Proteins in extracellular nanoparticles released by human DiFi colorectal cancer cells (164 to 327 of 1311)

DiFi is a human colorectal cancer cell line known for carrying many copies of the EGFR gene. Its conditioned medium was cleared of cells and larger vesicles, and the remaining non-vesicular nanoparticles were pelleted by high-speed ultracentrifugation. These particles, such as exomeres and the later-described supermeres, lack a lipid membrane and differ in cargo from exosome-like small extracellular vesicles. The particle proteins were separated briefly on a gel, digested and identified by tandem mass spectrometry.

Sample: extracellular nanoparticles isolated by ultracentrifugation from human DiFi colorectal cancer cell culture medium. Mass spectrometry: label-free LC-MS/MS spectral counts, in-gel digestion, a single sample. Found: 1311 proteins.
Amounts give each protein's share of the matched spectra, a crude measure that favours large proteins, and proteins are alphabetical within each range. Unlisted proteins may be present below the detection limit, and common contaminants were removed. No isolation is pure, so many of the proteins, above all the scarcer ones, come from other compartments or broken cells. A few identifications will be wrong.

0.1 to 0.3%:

| symbol | accession | protein | usual location |
| --- | --- | --- | --- |
| ACTN1 | P12814 | Alpha-actinin-1 | cytoplasm and cytoskeleton |
| ACTR2 | P61160 | Actin-related protein 2 | cytoplasm and cytoskeleton |
| ALDH16A1 | Q8IZ83 | Aldehyde dehydrogenase family 16 member A1 |  |
| AP1G1 | O43747 | AP-1 complex subunit gamma-1 | Golgi and cytoplasmic vesicle |
| AP1M2 | Q9Y6Q5 | AP-1 complex subunit mu-2 | Golgi and cytoplasmic vesicle |
| AP2M1 | Q96CW1 | AP-2 complex subunit mu | cell membrane and membrane |
| APEH | P13798 | Acylamino-acid-releasing enzyme | cytoplasm |
| ASS1 | P00966 | Argininosuccinate synthase | cytoplasm and cytosol |
| CAPZB | P47756 | F-actin-capping protein subunit beta | cytoplasm and cytoskeleton |
| CCT4 | P50991 | T-complex protein 1 subunit delta | cytoplasm and melanosome |
| CCT7 | Q99832 | T-complex protein 1 subunit eta | cytoplasm |
| CDH17 | Q12864 | Cadherin-17 | cell membrane |
| CTSD | P07339 | Cathepsin D | lysosome and melanosome |
| CUL1 | Q13616 | Cullin-1 |  |
| DSP | P15924 | Desmoplakin | cell junction and desmosome |
| EIF3C | Q99613 | Eukaryotic translation initiation factor 3 subunit C | cytoplasm |
| EIF3E | P60228 | Eukaryotic translation initiation factor 3 subunit E | cytoplasm and nucleus |
| EIF3L | Q9Y262 | Eukaryotic translation initiation factor 3 subunit L | cytoplasm |
| EIF4A3 | P38919 | Eukaryotic initiation factor 4A-III | nucleus and cytoplasm |
| H2AC18 | Q6FI13 | Histone H2A type 2-A | nucleus and chromosome |
| HNRNPK | P61978 | Heterogeneous nuclear ribonucleoprotein K | cytoplasm and nucleus |
| HNRNPU | Q00839 | Heterogeneous nuclear ribonucleoprotein U | nucleus and chromosome |
| HNRNPUL2 | Q1KMD3 | Heterogeneous nuclear ribonucleoprotein U-like protein 2 | nucleus |
| HSPA4 | P34932 | Heat shock 70 kDa protein 4 | cytoplasm |
| IDE | P14735 | Insulin-degrading enzyme | cytoplasm and cytosol |
| ITGA6 | P23229 | Integrin alpha-6 | cell membrane |
| LAP3 | P28838 | Cytosol aminopeptidase | cytoplasm |
| LARS1 | Q9P2J5 | Leucine--tRNA ligase, cytoplasmic | cytoplasm |
| MCM6 | Q14566 | DNA replication licensing factor MCM6 | nucleus and chromosome |
| MCM7 | P33993 | DNA replication licensing factor MCM7 | nucleus and chromosome |
| NAPRT | Q6XQN6 | Nicotinate phosphoribosyltransferase | cytoplasm and cytosol |
| NCBP1 | Q09161 | Nuclear cap-binding protein subunit 1 | nucleus and cytoplasm |
| NCKAP1 | Q9Y2A7 | Nck-associated protein 1 | cell membrane and cell projection |
| NPEPPS | P55786 | Puromycin-sensitive aminopeptidase | cytoplasm and cytosol |
| OLFM4 | Q6UX06 | Olfactomedin-4 | secreted and extracellular space |
| OPLAH | O14841 | 5-oxoprolinase | cytoplasm and cytosol |
| PA2G4 | Q9UQ80 | Proliferation-associated protein 2G4 | cytoplasm and nucleus |
| PCNA | P12004 | Proliferating cell nuclear antigen | nucleus |
| PREP | P48147 | Prolyl endopeptidase | cytoplasm |
| PRMT1 | Q99873 | Protein arginine N-methyltransferase 1 | nucleus and nucleoplasm |
| PRMT5 | O14744 | Protein arginine N-methyltransferase 5 | cytoplasm and nucleus |
| PRPF8 | Q6P2Q9 | Pre-mRNA-processing-splicing factor 8 | nucleus |
| PSMA3 | P25788 | Proteasome subunit alpha type-3 | cytoplasm and nucleus |
| PSMA4 | P25789 | Proteasome subunit alpha type-4 | cytoplasm and nucleus |
| PSMB4 | P28070 | Proteasome subunit beta type-4 | cytoplasm and nucleus |
| PSMB5 | P28074 | Proteasome subunit beta type-5 | cytoplasm and nucleus |
| PSMB6 | P28072 | Proteasome subunit beta type-6 | cytoplasm and nucleus |
| PSMB7 | Q99436 | Proteasome subunit beta type-7 | cytoplasm and nucleus |
| PSMC1 | P62191 | 26S proteasome regulatory subunit 4 | cytoplasm and nucleus |
| PSMC3 | P17980 | 26S proteasome regulatory subunit 6A | cytoplasm and nucleus |
| PSMC4 | P43686 | 26S proteasome regulatory subunit 6B | cytoplasm and nucleus |
| PSMD11 | O00231 | 26S proteasome non-ATPase regulatory subunit 11 | nucleus and cytoplasm |
| PSMD6 | Q15008 | 26S proteasome non-ATPase regulatory subunit 6 |  |
| RACK1 | P63244 | Small ribosomal subunit protein RACK1 | cell membrane and cytoplasm |
| RPSA | P08865 | Small ribosomal subunit protein uS2 | cell membrane and cytoplasm |
| RRM1 | P23921 | Ribonucleoside-diphosphate reductase large subunit | cytoplasm |
| SHMT2 | P34897 | Serine hydroxymethyltransferase, mitochondrial | mitochondrion and cytoplasm |
| SYNE2 | Q8WXH0 | Nesprin-2 | nucleus and sarcoplasmic reticulum membrane |
| TNPO3 | Q9Y5L0 | Transportin-3 | nucleus and cytoplasm |
| TOP2B | Q02880 | DNA topoisomerase 2-beta | nucleus and nucleolus |
| TPP1 | O14773 | Tripeptidyl-peptidase 1 | lysosome and melanosome |
| UGDH | O60701 | UDP-glucose 6-dehydrogenase |  |
| UGP2 | Q16851 | UTP--glucose-1-phosphate uridylyltransferase | cytoplasm |
| UPF1 | Q92900 | Regulator of nonsense transcripts 1 | cytoplasm and p-body |
| USP14 | P54578 | Ubiquitin carboxyl-terminal hydrolase 14 | cytoplasm and cell membrane |
| WARS1 | P23381 | Tryptophan--tRNA ligase, cytoplasmic | cytoplasm |
| YWHAZ | P63104 | 14-3-3 protein zeta/delta | cytoplasm and melanosome |

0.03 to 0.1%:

| gene | accession | protein | usual location |
| --- | --- | --- | --- |
| ACAA2 | P42765 | 3-ketoacyl-CoA thiolase, mitochondrial | mitochondrion |
| ACOT7 | O00154 | Cytosolic acyl coenzyme A thioester hydrolase | cytoplasm and cytosol |
| ADSL | P30566 | Adenylosuccinate lyase |  |
| ARPC1B | O15143 | Actin-related protein 2/3 complex subunit 1B | cytoplasm and cytoskeleton |
| BZW2 | Q9Y6E2 | eIF5-mimic protein 1 | cytoplasm |
| CAPN1 | P07384 | Calpain-1 catalytic subunit | cytoplasm and cell membrane |
| CFL1 | P23528 | Cofilin-1 | nucleus and cytoplasm |
| CLIC1 | O00299 | Chloride intracellular channel protein 1 | nucleus and cytoplasm |
| CLUH | O75153 | Clustered mitochondria protein homolog | cytoplasm and cytoplasmic granule |
| CNDP2 | Q96KP4 | Cytosolic non-specific dipeptidase | cytoplasm |
| CNOT1 | A5YKK6 | CCR4-NOT transcription complex subunit 1 | cytoplasm and p-body |
| COCH | O43405 | Cochlin | secreted and extracellular space |
| COPA | P53621 | Coatomer subunit alpha | cytoplasm and Golgi |
| COPB2 | P35606 | Coatomer subunit beta' | cytoplasm and cytosol |
| COPG1 | Q9Y678 | Coatomer subunit gamma-1 | cytoplasm and Golgi |
| COPS2 | P61201 | COP9 signalosome complex subunit 2 | cytoplasm and nucleus |
| CPSF1 | Q10570 | Cleavage and polyadenylation specificity factor subunit 1 | nucleus and nucleoplasm |
| CTSH | P09668 | Pro-cathepsin H | lysosome |
| CUL4B | Q13620 | Cullin-4B | cytoplasm and nucleus |
| DERA | Q9Y315 | Deoxyribose-phosphate aldolase | cytoplasm and cytoplasmic granule |
| DPYSL2 | Q16555 | Dihydropyrimidinase-related protein 2 | cytoplasm and cytosol |
| EFTUD2 | Q15029 | 116 kDa U5 small nuclear ribonucleoprotein component | nucleus |
| EIF2S1 | P05198 | Eukaryotic translation initiation factor 2 subunit 1 | cytoplasm and stress granule |
| EIF3B | P55884 | Eukaryotic translation initiation factor 3 subunit B | cytoplasm and stress granule |
| EIF3F | O00303 | Eukaryotic translation initiation factor 3 subunit F | cytoplasm |
| EIF3M | Q7L2H7 | Eukaryotic translation initiation factor 3 subunit M | cytoplasm |
| FCGBP | Q9Y6R7 | IgGFc-binding protein | secreted |
| FKBP4 | Q02790 | Peptidyl-prolyl cis-trans isomerase FKBP4 | cytoplasm and cytosol |
| GAA | P10253 | Lysosomal alpha-glucosidase | lysosome |
| GCN1 | Q92616 | Stalled ribosome sensor GCN1 | cytoplasm |
| GGH | Q92820 | Gamma-glutamyl hydrolase | secreted and extracellular space |
| GLB1 | P16278 | Beta-galactosidase | lysosome and cytoplasm |
| GMDS | O60547 | GDP-mannose 4,6 dehydratase |  |
| H3C1 | P68431 | Histone H3.1 | nucleus and chromosome |
| HK1 | P19367 | Hexokinase-1 | mitochondrion and cytoplasm |
| HK2 | P52789 | Hexokinase-2 | mitochondrion and cytoplasm |
| HSP90B1 | P14625 | Endoplasmin | endoplasmic reticulum and sarcoplasmic reticulum lumen |
| IARS2 | Q9NSE4 | Isoleucine--tRNA ligase, mitochondrial | mitochondrion |
| IDH2 | P48735 | Isocitrate dehydrogenase [NADP], mitochondrial | mitochondrion |
| IMPDH2 | P12268 | Inosine-5'-monophosphate dehydrogenase 2 | cytoplasm and nucleus |
| IPO9 | Q96P70 | Importin-9 | cytoplasm and nucleus |
| ITGB4 | P16144 | Integrin beta-4 | cell membrane and cell junction |
| JUP | P14923 | Junction plakoglobin | cell junction and adherens junction |
| KARS1 | Q15046 | Lysine--tRNA ligase | cytoplasm and cytosol |
| LFNG | Q8NES3 | Beta-1,3-N-acetylglucosaminyltransferase lunatic fringe | Golgi |
| LRBA | P50851 | Lipopolysaccharide-responsive and beige-like anchor protein | cell membrane and endoplasmic reticulum |
| LY75 | O60449 | Lymphocyte antigen 75 | membrane |
| MACROH2A1 | O75367 | Core histone macro-H2A.1 | nucleus and chromosome |
| MARS1 | P56192 | Methionine--tRNA ligase, cytoplasmic | cytoplasm and cytosol |
| MCM3 | P25205 | DNA replication licensing factor MCM3 | nucleus and chromosome |
| MEP1A | Q16819 | Meprin A subunit alpha | membrane |
| MET | P08581 | Hepatocyte growth factor receptor | membrane and secreted |
| MTA2 | O94776 | Metastasis-associated protein MTA2 | nucleus |
| MTREX | P42285 | Exosome RNA helicase MTR4 | nucleus and nucleoplasm |
| NEU1 | Q99519 | Sialidase-1 | lysosome and cell membrane |
| NONO | Q15233 | Non-POU domain-containing octamer-binding protein | nucleus and nucleolus |
| NPNT | Q6UXI9 | Nephronectin | secreted and extracellular space |
| PABPC1 | P11940 | Polyadenylate-binding protein 1 | cytoplasm and stress granule |
| PFKL | P17858 | ATP-dependent 6-phosphofructokinase, liver type | cytoplasm |
| PLAA | Q9Y263 | Phospholipase A-2-activating protein | nucleus and cytoplasm |
| POLR2A | P24928 | DNA-directed RNA polymerase II subunit RPB1 | nucleus and cytoplasm |
| POLR2B | P30876 | DNA-directed RNA polymerase II subunit RPB2 | nucleus |
| POTEJ | P0CG39 | POTE ankyrin domain family member J |  |
| PPA1 | Q15181 | Inorganic pyrophosphatase | cytoplasm |
| PPIA | P62937 | Peptidyl-prolyl cis-trans isomerase A | cytoplasm and secreted |
| PRDX5 | P30044 | Peroxiredoxin-5, mitochondrial | mitochondrion and cytoplasm |
| PRKDC | P78527 | DNA-dependent protein kinase catalytic subunit | nucleus and nucleolus |
| PRPF19 | Q9UMS4 | Pre-mRNA-processing factor 19 | nucleus and nucleoplasm |
| PSMC5 | P62195 | 26S proteasome regulatory subunit 8 | cytoplasm and nucleus |
| PSMC6 | P62333 | 26S proteasome regulatory subunit 10B | cytoplasm and nucleus |
| PSMD12 | O00232 | 26S proteasome non-ATPase regulatory subunit 12 |  |
| PSMD5 | Q16401 | 26S proteasome non-ATPase regulatory subunit 5 |  |
| RBBP7 | Q16576 | Histone-binding protein RBBP7 | nucleus |
| RCC2 | Q9P258 | Protein RCC2 | nucleus and nucleolus |
| RPLP0 | P05388 | Large ribosomal subunit protein uL10 | nucleus and cytoplasm |
| RPS2 | P15880 | Small ribosomal subunit protein uS5 | cytoplasm and nucleus |
| RTCB | Q9Y3I0 | RNA-splicing ligase RtcB homolog | nucleus and cytoplasm |
| SEC31A | O94979 | Protein transport protein Sec31A | cytoplasm and cytoplasmic vesicle |
| SMC2 | O95347 | Structural maintenance of chromosomes protein 2 | nucleus and cytoplasm |
| SRPX2 | O60687 | Sushi repeat-containing protein SRPX2 | secreted and cytoplasm |
| STAG2 | Q8N3U4 | Cohesin subunit SA-2 | nucleus and chromosome |
| THOC2 | Q8NI27 | THO complex subunit 2 | nucleus and cytoplasm |
| THOP1 | P52888 | Thimet oligopeptidase | cytoplasm |
| TNPO1 | Q92973 | Transportin-1 | cytoplasm and nucleus |
| TRIM28 | Q13263 | Transcription intermediary factor 1-beta | nucleus |
| TTLL12 | Q14166 | Tubulin--tyrosine ligase-like protein 12 | cytoplasm and midbody |
| TUBB4B | P68371 | Tubulin beta-4B chain | cytoplasm and cytoskeleton |
| UBA2 | Q9UBT2 | SUMO-activating enzyme subunit 2 | cytoplasm and nucleus |
| UGGT1 | Q9NYU2 | UDP-glucose:glycoprotein glucosyltransferase 1 | endoplasmic reticulum |
| USP24 | Q9UPU5 | Ubiquitin carboxyl-terminal hydrolase 24 |  |
| USP5 | P45974 | Ubiquitin carboxyl-terminal hydrolase 5 | cytoplasm and stress granule |
| VPS13C | Q709C8 | Intermembrane lipid transfer protein VPS13C | mitochondrion and lipid droplet |
| VPS26A | O75436 | Vacuolar protein sorting-associated protein 26A | cytoplasm and endosome membrane |
| VWA2 | Q5GFL6 | von Willebrand factor A domain-containing protein 2 | secreted |
| XPO7 | Q9UIA9 | Exportin-7 | cytoplasm and nucleus |
| YWHAB | P31946 | 14-3-3 protein beta/alpha | cytoplasm and melanosome |
| YWHAE | P62258 | 14-3-3 protein epsilon | nucleus and cytoplasm |